Glycine max GLYMA_15G107900 – F-ATPase gamma subunit

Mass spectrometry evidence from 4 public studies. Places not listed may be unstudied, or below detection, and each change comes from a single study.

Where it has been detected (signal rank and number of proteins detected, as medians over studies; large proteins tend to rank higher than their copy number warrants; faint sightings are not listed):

- leaf | #140 of 1800 (3 studies, 63 to 200)
- leaf (Glycine max with Tetranychus urticae) | #120 of 840 (1 study)
- root | #2500 of 5500 (1 study)